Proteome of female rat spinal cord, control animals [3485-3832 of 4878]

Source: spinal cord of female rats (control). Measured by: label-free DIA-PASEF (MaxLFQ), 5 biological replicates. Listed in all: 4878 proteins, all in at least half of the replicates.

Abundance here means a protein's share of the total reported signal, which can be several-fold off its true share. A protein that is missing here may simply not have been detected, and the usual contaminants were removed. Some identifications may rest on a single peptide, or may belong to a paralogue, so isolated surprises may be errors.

3485. Ly6/PLAUR domain-containing protein 1 (Lypd1): 16 ppm
3486. Glutamine-dependent NAD(+) synthetase (Nadsyn1): 16 ppm
3487. CD63 antigen (Cd63): 16 ppm
3488. Cationic amino acid transporter 2 (Slc7a2): 16 ppm
3489. Mothers against decapentaplegic homolog 5 (Smad5): 16 ppm
3490. Phosphatidylinositol 3,4,5-trisphosphate 5-phosphatase 1 (Inpp5d): 16 ppm
3491. Nuclear cap-binding protein subunit 2 (Ncbp2): 15 ppm
3492. Amyloid protein-binding protein 2 (Appbp2): 15 ppm
3493. Ribonuclease H2 subunit A (Rnaseh2a): 15 ppm
3494. C-Jun-amino-terminal kinase-interacting protein 2 (Mapk8ip2): 15 ppm
3495. Homer protein homolog 2 (Homer2): 15 ppm
3496. TGF-beta receptor type-1 (Tgfbr1): 15 ppm
3497. SURP and G-patch domain-containing protein 1 (Sugp1): 15 ppm
3498. Protein BUD31 homolog (Bud31): 15 ppm
3499. Rab11 family-interacting protein 1 (Rab11fip1): 15 ppm
3500. Zinc finger matrin-type protein 3 (Zmat3): 15 ppm
3501. Patatin-like phospholipase domain-containing protein 7 (Pnpla7): 15 ppm
3502. Ceramide-1-phosphate transfer protein (Cptp): 15 ppm
3503. RNA polymerase II-associated protein 1 (Rpap1): 15 ppm
3504. DnaJ homolog subfamily C member 17 (Dnajc17): 15 ppm
3505. Mid1-interacting protein 1 (Mid1ip1): 15 ppm
3506. Occludin (Ocln): 15 ppm
3507. Phosphatidylinositol 4-kinase beta (Pi4kb): 15 ppm
3508. Glutamate receptor ionotropic, NMDA 2D (Grin2d): 15 ppm
3509. Serine/threonine-protein kinase TAO3 (Taok3): 15 ppm
3510. Reticulon-4 receptor-like 2 (Rtn4rl2): 15 ppm
3511. Protein ZNF365 (Znf365): 15 ppm
3512. Muscleblind-like protein 2 (Mbnl2): 15 ppm
3513. Voltage-dependent L-type calcium channel subunit alpha-1C (Cacna1c): 15 ppm
3514. Protein unc-13 homolog B (Unc13b/Unc13c): 15 ppm
3515. Ral GTPase-activating protein subunit alpha-2 (Ralgapa2): 15 ppm
3516. DNA (cytosine-5)-methyltransferase 1 (Dnmt1): 15 ppm
3517. Large ribosomal subunit protein uL11m (Mrpl11): 15 ppm
3518. DCN1-like protein 3 (Dcun1d3): 15 ppm
3519. Serine/threonine-protein kinase 10 (Stk10): 15 ppm
3520. TOX high mobility group box family member 3 (Tox3/Tox4): 15 ppm, seen in 4 of 5
3521. 1-phosphatidylinositol 4,5-bisphosphate phosphodiesterase delta-4 (Plcd4): 15 ppm
3522. Zinc finger and BTB domain-containing protein 7A (Zbtb7a): 15 ppm
3523. SANT and BTB domain regulator of class switch recombination (Sanbr): 15 ppm
3524. Vesicle-trafficking protein SEC22a (Sec22a): 15 ppm
3525. G protein-coupled receptor kinase 3 (Grk3): 15 ppm
3526. Homeobox protein Hox-B8 (Hoxb8/Hoxc8): 15 ppm
3527. Gamma-glutamyl hydrolase (Ggh): 15 ppm
3528. Rap guanine nucleotide exchange factor 5 (Rapgef5): 15 ppm
3529. B box and SPRY domain-containing protein (Bspry): 15 ppm
3530. Ephrin type-B receptor 6 (Ephb6): 15 ppm
3531. Stonin-2 (Ston2): 15 ppm
3532. Torsin-1A (Tor1a): 15 ppm
3533. Ig gamma-2B chain C region (Igh-1a): 15 ppm
3534. Insulin-like growth factor 1 receptor (Igf1r): 15 ppm
3535. Protein Smaug homolog 1 (Samd4a): 15 ppm
3536. Nuclear factor NF-kappa-B p105 subunit (Nfkb1): 15 ppm
3537. Snurportin-1 (Snupn): 15 ppm
3538. N-acyl-aromatic-L-amino acid amidohydrolase (carboxylate-forming) (Acy3): 15 ppm
3539. Vesicle-associated membrane protein 8 (Vamp8): 15 ppm
3540. 5'-AMP-activated protein kinase subunit beta-1 (Prkab1): 15 ppm
3541. Laforin (Epm2a): 15 ppm
3542. LHFPL tetraspan subfamily member 4 protein (Lhfpl4): 15 ppm
3543. PH and SEC7 domain-containing protein 1 (Psd): 15 ppm
3544. ATP-binding cassette subfamily G member 4 (Abcg4): 15 ppm
3545. ATPase PAAT (Paat): 15 ppm
3546. CDK5 regulatory subunit-associated protein 2 (Cdk5rap2): 15 ppm, seen in 3 of 5
3547. Ras GTPase-activating protein 2 (Rasa2): 15 ppm
3548. Transmembrane protein 209 (Tmem209): 15 ppm
3549. BLOC-2 complex member HPS6 (Hps6): 15 ppm
3550. Glycoprotein endo-alpha-1,2-mannosidase (Manea): 15 ppm
3551. Interactor protein for cytohesin exchange factors 1 (Ipcef1): 15 ppm
3552. Alpha-1-antiproteinase (Serpina1): 15 ppm
3553. Reticulon-4 receptor (Rtn4r): 15 ppm, seen in 4 of 5
3554. Mitochondrial import inner membrane translocase subunit Tim8 A (Timm8a): 15 ppm
3555. Cap-specific mRNA (nucleoside-2'-O-)-methyltransferase 1 (Cmtr1): 15 ppm
3556. ATP synthase F(0) complex subunit a (Mt-atp6): 15 ppm, seen in 4 of 5
3557. Myelin protein zero-like protein 1 (Mpzl1): 15 ppm
3558. Tyrosine-protein phosphatase non-receptor type 2 (Ptpn2): 15 ppm
3559. Peroxisomal membrane protein 2 (Pxmp2): 15 ppm
3560. Cdc42-interacting protein 4 (Trip10): 14 ppm
3561. Nuclear pore glycoprotein p62 (Nup62): 14 ppm
3562. Chromodomain-helicase-DNA-binding protein 6 (Chd6/Chd8): 14 ppm
3563. Contactin-3 (Cntn3/Cntn4): 14 ppm
3564. Phosphatidylcholine transfer protein (Pctp): 14 ppm
3565. Leucine-rich repeat and fibronectin type-III domain-containing protein 2 (Lrfn2): 14 ppm
3566. Lactadherin (Mfge8): 14 ppm
3567. Dol-P-Glc:Glc(2)Man(9)GlcNAc(2)-PP-Dol alpha-1,2-glucosyltransferase (Alg10b): 14 ppm
3568. Myomegalin (Pde4dip): 14 ppm
3569. Vacuolar ATPase assembly protein VMA12 (Vma12): 14 ppm
3570. Small G protein signaling modulator 3 (Sgsm3): 14 ppm
3571. Protein fem-1 homolog A (Fem1a): 14 ppm
3572. Phospholipid-transporting ATPase ABCA3 (Abca3): 14 ppm
3573. Dynein axonemal heavy chain 7 (Dnah7): 14 ppm
3574. Ras-related protein Rab-7L1 (Rab29): 14 ppm
3575. Optineurin (Optn): 14 ppm
3576. Major facilitator superfamily domain-containing protein 3 (Mfsd3): 14 ppm
3577. ARF GTPase-activating protein GIT2 (Git2): 14 ppm
3578. Phosphoprotein associated with glycosphingolipid-enriched microdomains 1 (Pag1): 14 ppm
3579. Peptidyl-prolyl cis-trans isomerase FKBP9 (Fkbp9): 14 ppm
3580. Potassium channel subfamily K member 10 (Kcnk10): 14 ppm
3581. Cytochrome P450 2U1 (Cyp2u1): 14 ppm
3582. Homeobox protein cut-like 1 (Cux1): 14 ppm
3583. Mothers against decapentaplegic homolog 1 (Smad1/Smad5): 14 ppm
3584. cAMP-dependent protein kinase inhibitor alpha (Pkia): 14 ppm
3585. THO complex subunit 1 (Thoc1): 14 ppm
3586. Ribosome biogenesis protein BRX1 homolog (Brix1): 14 ppm
3587. EGF domain-specific O-linked N-acetylglucosamine transferase (Eogt): 14 ppm
3588. Kv channel-interacting protein 4 (Kcnip4): 14 ppm
3589. Protocadherin alpha-4 (Pcdha4): 14 ppm
3590. Pleckstrin (Plek): 14 ppm
3591. SNARE-associated protein Snapin (Snapin): 14 ppm
3592. Zinc finger protein 22 (Znf22): 14 ppm
3593. Polypeptide N-acetylgalactosaminyltransferase 11 (Galnt11): 14 ppm
3594. Ras association domain-containing protein 2 (Rassf2): 14 ppm
3595. Otoferlin (Otof): 14 ppm
3596. Protein FAM136A (Fam136a): 14 ppm
3597. ATP-sensitive inward rectifier potassium channel 11 (Kcnj11): 14 ppm
3598. Kinesin-like protein KIF1C (Kif1c): 14 ppm
3599. Follistatin-related protein 1 (Fstl1): 14 ppm
3600. Neutral amino acid transporter B(0) (Slc1a5): 14 ppm
3601. Nucleolar protein 3 (Nol3): 14 ppm
3602. Serine/threonine-protein kinase Sgk2 (Sgk2): 14 ppm
3603. Disabled homolog 1 (Dab1): 14 ppm
3604. Cadherin-6 (Cdh6): 14 ppm
3605. Peroxisome assembly protein 12 (Pex12): 14 ppm
3606. Gamma-aminobutyric acid receptor subunit gamma-1 (Gabrg1): 14 ppm
3607. Claudin-5 (Cldn5): 14 ppm
3608. POU domain, class 4, transcription factor 1 (Pou4f1/Pou4f2/Pou4f3): 14 ppm, seen in 3 of 5
3609. T-cell activation inhibitor, mitochondrial (Tcaim): 14 ppm
3610. Zinc finger CCCH-type antiviral protein 1 (Zc3hav1): 14 ppm
3611. Reticulophagy regulator 2 (Retreg2): 14 ppm
3612. Copper-transporting ATPase 1 (Atp7a): 14 ppm
3613. Mitochondrial import inner membrane translocase subunit TIM16 (Magmas-ps1): 14 ppm
3614. Golgi phosphoprotein 3-like (Golph3l): 14 ppm
3615. DNA (cytosine-5)-methyltransferase 3A (Dnmt3a): 14 ppm
3616. Beta-chimaerin (Chn2): 14 ppm
3617. High affinity nerve growth factor receptor (Ntrk1/Ntrk2/Ntrk3): 14 ppm
3618. Voltage-dependent L-type calcium channel subunit beta-2 (Cacnb2/Cacnb3/Cacnb4): 14 ppm
3619. Endoplasmic reticulum mannosyl-oligosaccharide 1,2-alpha-mannosidase (Man1b1): 14 ppm
3620. Small integral membrane protein 20 (Smim20): 14 ppm
3621. RNA polymerase-associated protein LEO1 (Leo1): 14 ppm
3622. DNA repair protein XRCC1 (Xrcc1): 14 ppm
3623. Glutamyl aminopeptidase (Enpep): 14 ppm
3624. Centrosomal protein of 104 kDa (Cep104): 14 ppm
3625. Nucleotide exchange factor SIL1 (Sil1): 14 ppm
3626. FYVE, RhoGEF and PH domain-containing protein 4 (Fgd4): 14 ppm
3627. Complement C4 (C4): 14 ppm
3628. Syndecan-4 (Sdc4): 14 ppm
3629. Lysophosphatidylcholine acyltransferase 1 (Lpcat1): 14 ppm
3630. Receptor activity-modifying protein 1 (Ramp1): 14 ppm
3631. P2X purinoceptor 5 (P2rx5): 14 ppm
3632. CCR4-NOT transcription complex subunit 11 (Cnot11): 14 ppm
3633. Peroxisomal biogenesis factor 19 (Pex19): 14 ppm
3634. Cold shock domain-containing protein C2 (Csdc2): 14 ppm
3635. Arginine-glutamic acid dipeptide repeats protein (Rere): 14 ppm
3636. Tyrosine-protein kinase HCK (Hck): 14 ppm
3637. Mediator of RNA polymerase II transcription subunit 20 (Med20): 14 ppm
3638. Zinc finger protein 37 (Zfp37): 14 ppm
3639. Apolipoprotein A-IV (Apoa4): 13 ppm, seen in 4 of 5
3640. Diphthine--ammonia ligase (Dph6): 13 ppm
3641. Transcobalamin-2 (Tcn2): 13 ppm
3642. Mitochondrial tRNA methylthiotransferase CDK5RAP1 (Cdk5rap1): 13 ppm
3643. BTB/POZ domain-containing protein 9 (Btbd9): 13 ppm
3644. Sorbin and SH3 domain-containing protein 1 (Sorbs1): 13 ppm
3645. Large subunit GTPase 1 homolog (Lsg1): 13 ppm
3646. GPI-N-acetylgalactosamine transferase PGAP4 (Pgap4): 13 ppm
3647. Secernin-2 (Scrn2): 13 ppm
3648. Sterol regulatory element-binding protein cleavage-activating protein (Scap): 13 ppm
3649. Galectin-9 (Lgals9): 13 ppm
3650. Prostatic acid phosphatase (Acp3): 13 ppm
3651. E3 ubiquitin-protein ligase Praja-2 (Pja2): 13 ppm
3652. Transcriptional repressor CTCF (Ctcf): 13 ppm
3653. Molybdopterin synthase catalytic subunit (Mocs2): 13 ppm
3654. Glucocorticoid receptor (Nr3c1): 13 ppm
3655. Transmembrane 9 superfamily member 1 (Tm9sf1): 13 ppm
3656. N-acylethanolamine-hydrolyzing acid amidase (Naaa): 13 ppm
3657. Phosphorylase b kinase gamma catalytic chain, liver/testis isoform (Phkg2): 13 ppm
3658. Aldo-keto reductase family 7 member A3 (Akr7a3): 13 ppm
3659. E3 ubiquitin-protein ligase RNF181 (Rnf181): 13 ppm
3660. Telomerase protein component 1 (Tep1): 13 ppm
3661. Multiple inositol polyphosphate phosphatase 1 (Minpp1): 13 ppm
3662. Zinc finger protein 148 (Znf148): 13 ppm
3663. RAB6-interacting golgin (Gorab): 13 ppm
3664. Peroxisomal membrane protein PEX13 (Pex13): 13 ppm
3665. Sodium/potassium/calcium exchanger 3 (Slc24a3): 13 ppm
3666. Centriolar satellite-associated tubulin polyglutamylase complex regulator 1 (Cstpp1): 13 ppm
3667. TNF receptor-associated factor 6 (Traf6): 13 ppm
3668. Large ribosomal subunit protein mL64 (Gadd45gip1): 13 ppm
3669. Atrial natriuretic peptide receptor 2 (Npr2): 13 ppm
3670. High affinity cGMP-specific 3',5'-cyclic phosphodiesterase 9A (Pde9a): 13 ppm
3671. Bone morphogenetic protein receptor type-1A (Bmpr1a): 13 ppm
3672. Glycerate kinase (Glyctk): 13 ppm
3673. Matrix remodeling-associated protein 8 (Mxra8): 13 ppm
3674. Receptor-type tyrosine-protein phosphatase C (Ptprc): 13 ppm
3675. Metalloreductase STEAP4 (Steap4): 13 ppm
3676. Histone acetyltransferase KAT8 (Kat8): 13 ppm
3677. Protein Aster-A (Gramd1a): 13 ppm
3678. General transcription factor IIF subunit 2 (Gtf2f2): 13 ppm
3679. Protein disulfide-isomerase A5 (Pdia5): 13 ppm
3680. Beta-crystallin B1 (Crybb1): 13 ppm
3681. Neuferricin (Cyb5d2): 13 ppm
3682. Beta-2-glycoprotein 1 (Apoh): 13 ppm
3683. Zinc fingers and homeoboxes protein 1 (Zhx1): 13 ppm
3684. Mitogen-activated protein kinase 14 (Mapk14): 13 ppm
3685. Mitochondrial import inner membrane translocase subunit Tim10 (Timm10): 13 ppm
3686. Mothers against decapentaplegic homolog 3 (Smad3): 13 ppm
3687. Synapse differentiation-inducing gene protein 1 (Syndig1): 13 ppm
3688. Nucleus accumbens-associated protein 2 (Nacc2): 13 ppm
3689. A-type potassium channel modulatory protein KCNIP1 (Kcnip1/Kcnip4): 13 ppm
3690. Peroxisomal carnitine O-octanoyltransferase (Crot): 13 ppm
3691. Integrator complex subunit 11 (Ints11): 13 ppm
3692. Maturin (Mturn): 13 ppm, seen in 4 of 5
3693. ATP-binding cassette sub-family C member 3 (Abcc3): 13 ppm
3694. Peflin (Pef1): 13 ppm
3695. Stannin (Snn): 13 ppm
3696. MAP kinase-activated protein kinase 3 (Mapkapk3): 13 ppm
3697. Cilia- and flagella-associated protein 20 (Cfap20): 13 ppm
3698. BAG family molecular chaperone regulator 1 (Bag1): 13 ppm
3699. Mitochondrial ribonuclease P catalytic subunit (Prorp): 13 ppm
3700. ADP-ribosylation factor-like protein 6-interacting protein 4 (Arl6ip4): 13 ppm
3701. Ribosomal oxygenase 1 (Riox1): 13 ppm
3702. E3 ubiquitin-protein ligase parkin (Prkn): 13 ppm
3703. HSPB1-associated protein 1 (Hspbap1): 13 ppm
3704. Inositol-trisphosphate 3-kinase A (Itpka/Itpkb): 13 ppm, seen in 4 of 5
3705. Leucine-rich repeat transmembrane protein FLRT3 (Flrt3): 13 ppm
3706. Protein ABHD1 (Abhd1): 13 ppm
3707. Methionine synthase reductase (Mtrr): 13 ppm
3708. Sodium- and chloride-dependent creatine transporter 1 (Slc6a8): 13 ppm
3709. LIM domain-containing protein 1 (Limd1): 13 ppm
3710. Leukemia inhibitory factor receptor (Lifr): 13 ppm
3711. Sulfotransferase 1 family member D1 (Sult1d1): 13 ppm
3712. Importin subunit alpha-6 (Kpna5): 13 ppm
3713. Ribosome biogenesis protein WDR12 (Wdr12): 13 ppm
3714. 3-hydroxy-3-methylglutaryl-CoA lyase, cytoplasmic (Hmgcll1): 12 ppm
3715. Glutamate receptor ionotropic, kainate 3 (Grik3): 12 ppm
3716. Arf-GAP with dual PH domain-containing protein 2 (Adap2): 12 ppm
3717. CCR4-NOT transcription complex subunit 9 (Cnot9): 12 ppm
3718. Transcription termination factor 2, mitochondrial (Mterf2): 12 ppm
3719. U3 small nucleolar RNA-associated protein 15 homolog (Utp15): 12 ppm
3720. Latent-transforming growth factor beta-binding protein 2 (Ltbp2): 12 ppm, seen in 3 of 5
3721. Kynurenine/alpha-aminoadipate aminotransferase, mitochondrial (Aadat): 12 ppm
3722. Sterol regulatory element-binding protein 2 (Srebf2): 12 ppm
3723. CMP-N-acetylneuraminate-beta-galactosamide-alpha-2,3-sialyltransferase 4 (St3gal4): 12 ppm
3724. Very long chain fatty acid elongase 2 (Elovl2): 12 ppm
3725. N-acetyltransferase 8F1 (Nat8f1): 12 ppm, seen in 4 of 5
3726. Solute carrier family 25 member 16 (Slc25a16): 12 ppm
3727. Lysosomal thioesterase PPT2 (Ppt2): 12 ppm
3728. RNA-binding protein 34 (Rbm34): 12 ppm
3729. Phosphatidylinositol 3-kinase regulatory subunit beta (Pik3r2): 12 ppm
3730. Cytohesin-3 (Cyth3): 12 ppm
3731. Ectonucleoside triphosphate diphosphohydrolase 6 (Entpd6): 12 ppm
3732. Vang-like protein 2 (Vangl2): 12 ppm
3733. Solute carrier organic anion transporter family member 1C1 (Slco1c1): 12 ppm
3734. Histone acetyltransferase KAT7 (Kat7): 12 ppm
3735. Replication termination factor 2 (Rtf2): 12 ppm
3736. Equilibrative nucleoside transporter 3 (Slc29a3): 12 ppm
3737. Transmembrane protein 231 (Tmem231): 12 ppm
3738. Protein-tyrosine sulfotransferase 1 (Tpst1): 12 ppm
3739. Regucalcin (Rgn): 12 ppm
3740. Mitogen-activated protein kinase kinase kinase 10 (Map3k10): 12 ppm
3741. L-aminoadipate-semialdehyde dehydrogenase-phosphopantetheinyl transferase (Aasdhppt): 12 ppm
3742. Histone deacetylase 3 (Hdac3): 12 ppm
3743. Sodium/hydrogen exchanger 8 (Slc9a8): 12 ppm
3744. Dual specificity mitogen-activated protein kinase kinase 5 (Map2k5): 12 ppm
3745. Pre-mRNA-splicing factor SLU7 (Slu7): 12 ppm
3746. Tumor necrosis factor receptor superfamily member 16 (Ngfr): 12 ppm
3747. Bifunctional UDP-N-acetylglucosamine 2-epimerase/N-acetylmannosamine kinase (Gne): 12 ppm
3748. Complement C1q subcomponent subunit B (C1qb): 12 ppm
3749. ATP-dependent DNA helicase Q1 (Recql): 12 ppm
3750. Transmembrane protein 192 (Tmem192): 12 ppm
3751. Leucine-rich repeat and fibronectin type-III domain-containing protein 5 (Lrfn5): 12 ppm
3752. FGFR1 oncogene partner 2 homolog (Fgfr1op2): 12 ppm
3753. Breast cancer anti-estrogen resistance protein 3 homolog (Bcar3): 12 ppm
3754. Protein FAM81A (Fam81a): 12 ppm
3755. Solute carrier family 25 member 34 (Slc25a34): 12 ppm
3756. Protein CutA (Cuta): 12 ppm
3757. Lactosylceramide alpha-2,3-sialyltransferase (St3gal5): 12 ppm
3758. Survival of motor neuron-related-splicing factor 30 (Smndc1): 12 ppm
3759. Bifunctional apoptosis regulator (Bfar): 12 ppm
3760. Interleukin-1 receptor antagonist protein (Il1rn): 12 ppm
3761. Metabotropic glutamate receptor 8 (Grm8): 12 ppm
3762. Lysosomal phospholipase A and acyltransferase (Pla2g15): 12 ppm
3763. Mortality factor 4-like protein 1 (Morf4l1): 12 ppm
3764. WD repeat-containing protein 70 (Wdr70): 12 ppm
3765. Prothrombin (F2): 12 ppm
3766. AN1-type zinc finger protein 5 (Zfand5): 12 ppm
3767. Transient receptor potential cation channel subfamily M member 4 (Trpm4): 12 ppm
3768. Pyridoxal phosphate phosphatase PHOSPHO2 (Phospho2): 12 ppm
3769. T-kininogen 1 (Map1): 12 ppm
3770. Histamine N-methyltransferase (Hnmt): 12 ppm
3771. Sphingosine-1-phosphate phosphatase 1 (Sgpp1): 12 ppm
3772. Zinc finger FYVE domain-containing protein 26 (Zfyve26): 12 ppm
3773. Progranulin (Grn): 12 ppm
3774. Tubulin polyglutamylase complex subunit 2 (Tpgs2): 12 ppm
3775. Soluble calcium-activated nucleotidase 1 (Cant1): 12 ppm
3776. Ig gamma-2A chain C region (Igg-2a): 12 ppm
3777. Type-1 angiotensin II receptor-associated protein (Agtrap): 12 ppm, seen in 4 of 5
3778. Inosine-5'-monophosphate dehydrogenase 1 (Impdh1): 12 ppm
3779. COUP transcription factor 2 (Nr2f2): 12 ppm, seen in 4 of 5
3780. Epsin-3 (Epn3): 12 ppm
3781. Pannexin-2 (Panx2): 12 ppm
3782. Mitogen-activated protein kinase kinase kinase 7 (Map3k7): 12 ppm
3783. Protein HEXIM1 (Hexim1): 12 ppm
3784. Bax inhibitor 1 (Tmbim6): 12 ppm
3785. Threonylcarbamoyl-AMP synthase (Yrdc): 12 ppm
3786. Retinol-binding protein 1 (Rbp1): 12 ppm
3787. Calcium release-activated calcium channel protein 1 (Orai1): 12 ppm
3788. E3 ubiquitin-protein ligase RNF130 (Rnf130): 12 ppm
3789. Organic cation/carnitine transporter 2 (Slc22a5): 12 ppm
3790. Glycine receptor subunit alpha-2 (Glra2): 12 ppm
3791. E3 ubiquitin-protein ligase TRIM35 (Trim35): 12 ppm
3792. DnaJ homolog subfamily C member 14 (Dnajc14): 12 ppm, seen in 4 of 5
3793. Transmembrane protein 135 (Tmem135): 12 ppm
3794. Telomeric repeat-binding factor 2-interacting protein 1 (Terf2ip): 12 ppm
3795. Rho-related GTP-binding protein RhoQ (Rhoq): 12 ppm
3796. Monocarboxylate transporter 8 (SLC16A2): 12 ppm
3797. Adenosine receptor A1 (Adora1): 11 ppm
3798. Ankyrin repeat and BTB/POZ domain-containing protein 2 (Abtb2): 11 ppm
3799. Signal peptide peptidase-like 2B (Sppl2b): 11 ppm
3800. Immunoglobulin superfamily member 1 (Igsf1): 11 ppm
3801. Leptin receptor overlapping transcript-like 1 (Leprotl1): 11 ppm
3802. RNA demethylase ALKBH5 (Alkbh5): 11 ppm
3803. Inhibitor of nuclear factor kappa-B kinase-interacting protein (Ikbip): 11 ppm
3804. Alpha-ketoglutarate-dependent dioxygenase alkB homolog 3 (Alkbh3): 11 ppm
3805. Hephaestin (Heph): 11 ppm
3806. Netrin receptor DCC (Dcc): 11 ppm
3807. RNA-binding protein PNO1 (Pno1): 11 ppm, seen in 3 of 5
3808. Protein AMN1 homolog (Amn1): 11 ppm
3809. Multiple myeloma tumor-associated protein 2 homolog (Mmtag2): 11 ppm
3810. Potassium voltage-gated channel subfamily B member 1 (Kcnb1): 11 ppm
3811. Kinesin light chain 3 (Klc3/Klc4): 11 ppm, seen in 4 of 5
3812. Cystathionine gamma-lyase (Cth): 11 ppm
3813. Xanthine dehydrogenase/oxidase (Xdh): 11 ppm
3814. Importin-13 (Ipo13): 11 ppm
3815. UDP-glucuronosyltransferase 1A6 (Ugt1a6): 11 ppm
3816. Nurim (Nrm): 11 ppm
3817. SPATS2-like protein (Spats2l): 11 ppm
3818. Polyprenal reductase (Srd5a3): 11 ppm
3819. Sorting nexin-24 (Snx24): 11 ppm
3820. Voltage-gated potassium channel KCNC4 (Kcnc4): 11 ppm
3821. Myotubularin-related protein 12 (Mtmr12): 11 ppm
3822. LYR motif-containing protein 9 (Lyrm9): 11 ppm
3823. Tudor domain-containing protein 3 (Tdrd3): 11 ppm
3824. Arrestin domain-containing protein 1 (Arrdc1): 11 ppm
3825. Syndecan-3 (Sdc3): 11 ppm
3826. Transient receptor potential cation channel subfamily M member 2 (Trpm2): 11 ppm
3827. A-kinase anchor protein 13 (Akap13): 11 ppm
3828. Sterile alpha motif domain-containing protein 14 (Samd14): 11 ppm
3829. Protein PAT1 homolog 1 (Patl1): 11 ppm
3830. Cytochrome P450 4F1 (Cyp4f1): 11 ppm
3831. Cerebellin-2 (Cbln2): 11 ppm
3832. Insulin-like growth factor-binding protein 5 (Igfbp5): 11 ppm